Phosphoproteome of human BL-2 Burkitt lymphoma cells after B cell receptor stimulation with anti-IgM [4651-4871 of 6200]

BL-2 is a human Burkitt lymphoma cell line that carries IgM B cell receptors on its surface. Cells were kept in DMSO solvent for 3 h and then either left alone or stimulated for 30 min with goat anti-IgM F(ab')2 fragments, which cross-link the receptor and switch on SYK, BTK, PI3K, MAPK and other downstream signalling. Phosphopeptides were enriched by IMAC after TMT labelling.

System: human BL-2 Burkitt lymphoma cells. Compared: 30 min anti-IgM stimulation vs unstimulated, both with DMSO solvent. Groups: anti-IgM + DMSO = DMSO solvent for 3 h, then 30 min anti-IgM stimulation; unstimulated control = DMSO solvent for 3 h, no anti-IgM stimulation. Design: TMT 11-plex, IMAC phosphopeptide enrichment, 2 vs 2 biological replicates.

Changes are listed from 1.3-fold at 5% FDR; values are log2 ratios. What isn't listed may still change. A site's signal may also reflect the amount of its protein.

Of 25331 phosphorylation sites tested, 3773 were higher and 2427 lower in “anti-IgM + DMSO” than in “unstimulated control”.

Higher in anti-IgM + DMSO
Plexin-C1 (PLXNC1 S978) [O60486]: +0.7; Ubiquitin-like modifier-activating enzyme 1 (UBA1 Y60) [P22314]: +0.7; Large neutral amino acids transporter small subunit 4 (SLC43A2 S274) [Q8N370]: +0.7; Solute carrier family 45 member 4 (SLC45A4 S411) [Q5BKX6]: +0.7; STARD3 N-terminal-like protein (STARD3NL S39) [O95772]: +0.7; Glycogen synthase kinase-3 beta (GSK3B S25) [P49841]: +0.7; Diacylglycerol kinase eta (DGKH S56) [Q86XP1]: +0.7; AT-rich interactive domain-containing protein 4B (ARID4B S666) [Q4LE39]: +0.7; Extended synaptotagmin-1 (ESYT1 S1034) [Q9BSJ8]: +0.7; Serine/threonine-protein kinase RIO3 (RIOK3 S8) [O14730]: +0.7; Probable tRNA (uracil-O(2)-)-methyltransferase (TRMT44 S533) [Q8IYL2]: +0.7; PALM2-AKAP2 fusion protein (PALM2AKAP2 S624) [Q9Y2D5]: +0.7; Glucocorticoid receptor (NR3C1 S134) [P04150]: +0.7; Heat shock protein HSP 90-alpha (HSP90AA1 Y627) [P07900]: +0.7; Signal transducing adapter molecule 2 (STAM2 Y374) [O75886]: +0.7; Poly(A) polymerase gamma (PAPOLG S684) [Q9BWT3]: +0.7; Protein KHNYN (KHNYN S342) [O15037]: +0.7; Alpha-endosulfine (ENSA S109) [O43768]: +0.7.
Chromodomain-helicase-DNA-binding protein 4 (CHD4 S1500) [Q14839]: +0.7; Microtubule-associated protein 1A (MAP1A T504) [P78559]: +0.7; CD2-associated protein (CD2AP T231) [Q9Y5K6]: +0.7; Protein 4.1 (EPB41 S95) [P11171]: +0.7; Outer mitochondrial transmembrane helix translocase (ATAD1 S317) [Q8NBU5]: +0.7; Diacylglycerol kinase zeta (DGKZ T254) [Q13574]: +0.7; Disks large-associated protein 4 (DLGAP4 S683) [Q9Y2H0]: +0.7; Plasma membrane calcium-transporting ATPase 1 (ATP2B1 S8) [P20020]: +0.7; Rabenosyn-5 (RBSN S429) [Q9H1K0]: +0.7; BRCA1-A complex subunit RAP80 (UIMC1 T670) [Q96RL1]: +0.7; Zinc finger MYM-type protein 2 (ZMYM2 S838) [Q9UBW7]: +0.7; Serine/threonine-protein kinase Nek9 (NEK9 Y845) [Q8TD19]: +0.7; GRB10-interacting GYF protein 2 (GIGYF2 S1091) [Q6Y7W6]: +0.7; mRNA decay activator protein ZFP36L1 (ZFP36L1 S90) [Q07352]: +0.7; C-Jun-amino-terminal kinase-interacting protein 4 (SPAG9 T226) [O60271]: +0.7; Peroxisome proliferator-activated receptor gamma coactivator-related protein 1 (PPRC1 S771) [Q5VV67]: +0.7; Calmodulin-regulated spectrin-associated protein 3 (CAMSAP3 S1042) [Q9P1Y5]: +0.7; WD repeat- and FYVE domain-containing protein 4 (WDFY4 T533) [Q6ZS81]: +0.7.
Pre-mRNA 3'-end-processing factor FIP1 (FIP1L1 S274) [Q6UN15]: +0.7; Disheveled-associated activator of morphogenesis 1 (DAAM1 S602) [Q9Y4D1]: +0.7; FYVE, RhoGEF and PH domain-containing protein 3 (FGD3 T597) [Q5JSP0]: +0.7; Epsin-1 (EPN1 S435) [Q9Y6I3]: +0.7; SLIT-ROBO Rho GTPase-activating protein 2 (SRGAP2 S990 and/or S994) [O75044]: +0.7; Serine/threonine-protein kinase B-raf (BRAF S151) [P15056]: +0.7; Leucine-rich repeat-containing protein 41 (LRRC41 S286) [Q15345]: +0.7; Forkhead box protein O3 (FOXO3 T32) [O43524]: +0.7; RELT-like protein 1 (RELL1 S244) [Q8IUW5]: +0.7; Reticulophagy regulator 1 (RETREG1 S151) [Q9H6L5]: +0.7; KN motif and ankyrin repeat domain-containing protein 2 (KANK2 S540) [Q63ZY3]: +0.7; E3 ubiquitin-protein ligase RLIM (RLIM S164) [Q9NVW2]: +0.7; DNA polymerase theta (POLQ S1879) [O75417]: +0.7; DNA polymerase epsilon catalytic subunit A (POLE S1297) [Q07864]: +0.7; Protein PRR14L (PRR14L S116) [Q5THK1]: +0.7; Small ribosomal subunit protein RACK1 (RACK1 T316) [P63244]: +0.7; mRNA decay activator protein ZFP36L1 (ZFP36L1 S54) [Q07352]: +0.7; C-Jun-amino-terminal kinase-interacting protein 4 (SPAG9 T217) [O60271]: +0.7.
Heterogeneous nuclear ribonucleoprotein A1 (HNRNPA1 S6) [P09651]: +0.7; Aftiphilin (AFTPH T617) [Q6ULP2]: +0.7; Protein DOP1B (DOP1B S721) [Q9Y3R5]: +0.7; Serine/threonine-protein kinase Chk1 (CHEK1 S331) [O14757]: +0.7; E3 ubiquitin-protein ligase UBR5 (UBR5 T2270) [O95071]: +0.7; PCNA-interacting partner (PARPBP S154) [Q9NWS1]: +0.7; WD repeat-containing protein 91 (WDR91 S269) [A4D1P6]: +0.7; B-lymphocyte antigen CD19 (CD19 Y508) [P15391]: +0.7; Peptidyl-prolyl cis-trans isomerase FKBP8 (FKBP8 S296) [Q14318]: +0.7; Ubiquitin-ribosomal protein eS31 fusion protein (RPS27A T66) [P62979]: +0.7; Phosphatase and actin regulator 4 (PHACTR4 S590) [Q8IZ21]: +0.7; PRKC apoptosis WT1 regulator protein (PAWR T267) [Q96IZ0]: +0.7; Far upstream element-binding protein 1 (FUBP1 S99) [Q96AE4]: +0.7; Kinesin-associated protein 3 (KIFAP3 S60) [Q92845]: +0.7; Mitogen-activated protein kinase kinase kinase 1 (MAP3K1 S531) [Q13233]: +0.7; Ras-related protein Rab-1B (RAB1B S179) [Q9H0U4]: +0.7; Autophagy-related protein 2 homolog A (ATG2A S1459) [Q2TAZ0]: +0.7; Serine/threonine-protein kinase N1 (PKN1 S380) [Q16512]: +0.7.
Probable tRNA (uracil-O(2)-)-methyltransferase (TRMT44 S515) [Q8IYL2]: +0.7; CAP-Gly domain-containing linker protein 1 (CLIP1 S306) [P30622]: +0.7; Protein FAM53B (FAM53B S169) [Q14153]: +0.7; Sentrin-specific protease 2 (SENP2 S333) [Q9HC62]: +0.7; Calcium-binding protein 39 (CAB39 Y55) [Q9Y376]: +0.7; Splicing factor 3A subunit 2 (SF3A2 S153) [Q15428]: +0.7; E3 ubiquitin-protein ligase HUWE1 (HUWE1 S2262) [Q7Z6Z7]: +0.7; Solute carrier family 12 member 7 (SLC12A7 S997) [Q9Y666]: +0.7; Disabled homolog 2-interacting protein (DAB2IP S995) [Q5VWQ8]: +0.7; Junctional adhesion molecule A (F11R S284) [Q9Y624]: +0.7; Centrosomal protein of 95 kDa (CEP95 S215) [Q96GE4]: +0.7; MARCKS-related protein (MARCKSL1 S120) [P49006]: +0.7; Zinc finger protein 592 (ZNF592 S78) [Q92610]: +0.7; Histone deacetylase 3 (HDAC3 S74) [O15379]: +0.7; La-related protein 4 (LARP4 Y72) [Q71RC2]: +0.7; Homeobox protein cut-like 1 (CUX1 S674) [P39880-3]: +0.7; Cytoplasmic polyadenylation element-binding protein 4 (CPEB4 S97) [Q17RY0]: +0.7; Nuclear pore complex protein Nup214 (NUP214 T1358) [P35658]: +0.7.
R3H domain-containing protein 1 (R3HDM1 S362) [Q15032]: +0.7; Securin (PTTG1 S31) [O95997]: +0.7; Rho guanine nucleotide exchange factor 2 (ARHGEF2 T695) [Q92974]: +0.7; Protein FAM117A (FAM117A S355) [Q9C073]: +0.7; Treacle protein (TCOF1 S1036) [Q13428]: +0.7; Intersectin-2 (ITSN2 Y665) [Q9NZM3]: +0.7; Rho family-interacting cell polarization regulator 2 (RIPOR2 S588) [Q9Y4F9]: +0.7; Protein transport protein Sec16A (SEC16A S2081) [O15027]: +0.7; Coiled-coil domain-containing protein R3HCC1L (R3HCC1L S57) [Q7Z5L2]: +0.7; Kinesin light chain 2 (KLC2 S539) [Q9H0B6]: +0.7; Ragulator complex protein LAMTOR1 (LAMTOR1 Y40) [Q6IAA8]: +0.7; DNA topoisomerase 3-alpha (TOP3A S971) [Q13472]: +0.7; Signal-induced proliferation-associated protein 1 (SIPA1 S839) [Q96FS4]: +0.7; DDB1- and CUL4-associated factor 1 (DCAF1 S979) [Q9Y4B6]: +0.7; Serine/threonine-protein phosphatase 2B catalytic subunit gamma isoform (PPP3CC S456) [P48454]: +0.7; Pre-mRNA-processing-splicing factor 8 (PRPF8 T2042) [Q6P2Q9]: +0.7; Flap endonuclease GEN homolog 1 (GEN1 S683) [Q17RS7]: +0.7; RalBP1-associated Eps domain-containing protein 1 (REPS1 S751) [Q96D71]: +0.7.
PHD and RING finger domain-containing protein 1 (PHRF1 S814) [Q9P1Y6]: +0.7; Serine/threonine-protein kinase SIK3 (SIK3 S978) [Q9Y2K2]: +0.7; NEDD4-binding protein 1 (N4BP1 S288) [O75113]: +0.7; Mitotic checkpoint serine/threonine-protein kinase BUB1 (BUB1 S596) [O43683]: +0.7; Fasciculation and elongation protein zeta-2 (FEZ2 S65) [Q9UHY8]: +0.7; Leucine-rich repeat-containing protein 1 (LRRC1 T480) [Q9BTT6]: +0.7; Poly [ADP-ribose] polymerase 2 (PARP2 S226) [Q9UGN5]: +0.7; Filamin-A (FLNA S2152) [P21333]: +0.7; Proline and serine-rich protein 3 (PROSER3 S356) [Q2NL68]: +0.7; E3 ubiquitin-protein ligase ZNRF2 (ZNRF2 S82) [Q8NHG8]: +0.7; Meiosis regulator and mRNA stability factor 1 (MARF1 S594) [Q9Y4F3]: +0.7.

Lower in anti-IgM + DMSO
Serine/threonine-protein kinase RIO1 (RIOK1 S22) [Q9BRS2]: -0.4; Mitogen-activated protein kinase kinase kinase kinase 4 (MAP4K4 S717) [O95819]: -0.4; Ribosomal L1 domain-containing protein 1 (RSL1D1 S443) [O76021]: -0.4; Rho GTPase-activating protein 17 (ARHGAP17 S497) [Q68EM7]: -0.4; Chloride channel CLIC-like protein 1 (CLCC1 S509) [Q96S66]: -0.4; Synergin gamma (SYNRG S935) [Q9UMZ2]: -0.4; Histone-lysine N-methyltransferase, H3 lysine-36 specific (NSD1 S2369) [Q96L73]: -0.4; Phosphatidylinositol 3,4,5-trisphosphate 5-phosphatase 1 (INPP5D Y1022) [Q92835]: -0.4; Centromere protein C (CENPC S709) [Q03188]: -0.4; Histone-lysine N-methyltransferase, H3 lysine-79 specific (DOT1L S775) [Q8TEK3]: -0.4; BCL-6 corepressor (BCOR S1405) [Q6W2J9]: -0.4; Splicing factor, arginine/serine-rich 19 (SCAF1 S874) [Q9H7N4]: -0.4; Zinc finger protein 174 (ZNF174 S188) [Q15697]: -0.4; Zinc finger CCCH domain-containing protein 13 (ZC3H13 S1017) [Q5T200]: -0.4; Serine/threonine-protein kinase PAK 2 (PAK2 S141) [Q13177]: -0.4; Centrosomal protein of 170 kDa (CEP170 T1376) [Q5SW79]: -0.4; Multidrug resistance-associated protein 1 (ABCC1 S916) [P33527]: -0.4; Echinoderm microtubule-associated protein-like 4 (EML4 S146) [Q9HC35]: -0.4; Synergin gamma (SYNRG T940) [Q9UMZ2]: -0.4; Origin recognition complex subunit 1 (ORC1 S258) [Q13415]: -0.4.
Mediator of DNA damage checkpoint protein 1 (MDC1 S372) [Q14676]: -0.4; DNA repair protein complementing XP-C cells (XPC S94) [Q01831]: -0.4; Protein ELYS (AHCTF1 S1283) [Q8WYP5]: -0.4; Lysine-specific demethylase 2A (KDM2A S558) [Q9Y2K7]: -0.4; Alpha-endosulfine (ENSA S2) [O43768]: -0.4; Germinal-center associated nuclear protein (MCM3AP S300) [O60318]: -0.4; U1 small nuclear ribonucleoprotein 70 kDa (SNRNP70 S226) [P08621]: -0.4; Ral GTPase-activating protein subunit alpha-1 (RALGAPA1 S797) [Q6GYQ0]: -0.4; PH-interacting protein (PHIP S911) [Q8WWQ0]: -0.4; WD repeat-containing protein 62 (WDR62 S1144) [O43379]: -0.4; Tuberin (TSC2 S1341) [P49815]: -0.4; Histone-lysine N-methyltransferase NSD2 (NSD2 S194) [O96028]: -0.4; Fibronectin type III and SPRY domain-containing protein 1 (FSD1 S313) [Q9BTV5]: -0.4; Zinc finger and SCAN domain-containing protein 32 (ZSCAN32 S468) [Q9NX65]: -0.4; Zinc finger protein 644 (ZNF644 S637) [Q9H582]: -0.4; Histone-lysine N-methyltransferase SETD2 (SETD2 T1853) [Q9BYW2]: -0.4; Nucleolar protein 56 (NOP56 S502) [O00567]: -0.4; Zinc finger CCHC domain-containing protein 7 (ZCCHC7 S142) [Q8N3Z6]: -0.4; Pericentriolar material 1 protein (PCM1 S110) [Q15154]: -0.4; Msx2-interacting protein (SPEN S1857) [Q96T58]: -0.4.
Protein PRRC2A (PRRC2A S1089) [P48634]: -0.4; Ribosome-binding protein 1 (RRBP1 S615) [Q9P2E9]: -0.4; Nuclear receptor subfamily 2 group C member 2 (NR2C2 S68) [P49116]: -0.4; ATP-dependent RNA helicase DDX54 (DDX54 S782) [Q8TDD1]: -0.4; Origin recognition complex subunit 1 (ORC1 S199) [Q13415]: -0.4; Transcriptional repressor p66-beta (GATAD2B S213) [Q8WXI9]: -0.4; SH2 domain-containing protein 3A (SH2D3A S201) [Q9BRG2]: -0.4; Microtubule-associated protein 4 (MAP4 S358) [P27816]: -0.4; Bcl-2-associated transcription factor 1 (BCLAF1 S315) [Q9NYF8]: -0.4; Serine/arginine-rich splicing factor 3 (SRSF3 S95) [P84103]: -0.4; Core histone macro-H2A.1 (MACROH2A1 T129) [O75367]: -0.4; MAP3K12-binding inhibitory protein 1 (MBIP S91) [Q9NS73]: -0.4; SERPINE1 mRNA-binding protein 1 (SERBP1 S252) [Q8NC51]: -0.4; Zinc finger and BTB domain-containing protein 7A (ZBTB7A S337) [O95365]: -0.4; MAP7 domain-containing protein 1 (MAP7D1 S399) [Q3KQU3]: -0.4; DNA (cytosine-5)-methyltransferase 1 (DNMT1 S1105) [P26358]: -0.4; Fanconi anemia group I protein (FANCI S730) [Q9NVI1]: -0.4; Cingulin (CGN S155) [Q9P2M7]: -0.4; Afadin (AFDN S1172) [P55196]: -0.4; Ankyrin repeat domain-containing protein 17 (ANKRD17 S1696) [O75179]: -0.4.
Protein 4.1 (EPB41 S191) [P11171]: -0.4; Serine/threonine-protein kinase tousled-like 1 (TLK1 T111) [Q9UKI8]: -0.4; ATP-binding cassette sub-family E member 1 (ABCE1 T42) [P61221]: -0.4; Bridge-like lipid transfer protein family member 3A (BLTP3A S1103) [Q6BDS2]: -0.4; DNA topoisomerase 1 (TOP1 S112) [P11387]: -0.4; Maternal embryonic leucine zipper kinase (MELK S529) [Q14680]: -0.4; Condensin complex subunit 3 (NCAPG S390) [Q9BPX3]: -0.4; Serine/threonine-protein kinase greatwall (MASTL T519) [Q96GX5]: -0.4; Nascent polypeptide-associated complex subunit alpha (NACA T159) [Q13765]: -0.4; Serine/threonine-protein kinase Chk1 (CHEK1 S301) [O14757]: -0.4; Protein lin-9 homolog (LIN9 T297) [Q5TKA1]: -0.4; Lipolysis-stimulated lipoprotein receptor (LSR S530) [Q86X29]: -0.4; DNA nucleotidylexotransferase (DNTT S10) [P04053]: -0.4; General transcription factor II-I (GTF2I S210) [P78347]: -0.4; Lupus La protein (SSB S92) [P05455]: -0.4; Zinc finger and BTB domain-containing protein 44 (ZBTB44 S194) [Q8NCP5]: -0.4; DNA topoisomerase 2-alpha (TOP2A S4) [P11388]: -0.4; MARCKS-related protein (MARCKSL1 S22) [P49006]: -0.4; Treacle protein (TCOF1 S906) [Q13428]: -0.4; Coiled-coil domain-containing protein 86 (CCDC86 S58) [Q9H6F5]: -0.4.
Kinase D-interacting substrate of 220 kDa (KIDINS220 S918) [Q9ULH0]: -0.4; Histone RNA hairpin-binding protein (SLBP T171) [Q14493]: -0.4; FLYWCH family member 2 (FLYWCH2 S21) [Q96CP2]: -0.4; Eukaryotic translation initiation factor 4 gamma 3 (EIF4G3 S495) [O43432]: -0.4; La-related protein 1 (LARP1 S521) [Q6PKG0]: -0.4; Histone-lysine N-methyltransferase 2B (KMT2B S493) [Q9UMN6]: -0.4; Transcription factor EB (TFEB S109) [P19484]: -0.4; Chromodomain-helicase-DNA-binding protein 7 (CHD7 S2275) [Q9P2D1]: -0.4; 5'-3' exoribonuclease 1 (XRN1 S1645) [Q8IZH2]: -0.4; Probable ATP-dependent RNA helicase DDX20 (DDX20 S714) [Q9UHI6]: -0.4; Transcriptional regulator ATRX (ATRX S784) [P46100]: -0.4; Tyrosine-protein kinase BAZ1B (BAZ1B S1342) [Q9UIG0]: -0.4; SRSF protein kinase 2 (SRPK2 S497) [P78362]: -0.4; Thyroid hormone receptor-associated protein 3 (THRAP3 S339) [Q9Y2W1]: -0.4; WD repeat-containing protein 7 (WDR7 S935) [Q9Y4E6]: -0.4; Protein tweety homolog 3 (TTYH3 S496) [Q9C0H2]: -0.4; Interferon regulatory factor 2-binding protein 2 (IRF2BP2 S175) [Q7Z5L9]: -0.4; Spindlin-1 (SPIN1 S124) [Q9Y657]: -0.4; La-related protein 4 (LARP4 S647) [Q71RC2]: -0.4; Membrane-associated tyrosine- and threonine-specific cdc2-inhibitory kinase (PKMYT1 S143) [Q99640]: -0.4.
Dedicator of cytokinesis protein 7 (DOCK7 S1438) [Q96N67]: -0.4; Histone H2B type 1-D (H2BC5 S7) [P58876]: -0.4.